**aspA (Aspartate ammonia-lyase), Campylobacter jejuni**

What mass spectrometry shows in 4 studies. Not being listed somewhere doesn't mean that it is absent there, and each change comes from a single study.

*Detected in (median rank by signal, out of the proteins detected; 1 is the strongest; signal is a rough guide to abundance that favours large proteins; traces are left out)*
* cultured cells (Campylobacter jejuni with Lactococcus lactis): #6 of 170 (1 study)
* cultured cells: #29 of 1100 (2 studies, 22 to 36)

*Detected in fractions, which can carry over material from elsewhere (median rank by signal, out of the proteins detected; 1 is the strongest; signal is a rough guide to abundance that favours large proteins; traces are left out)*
* cultured cells, periplasm: #6 of 330 (1 study)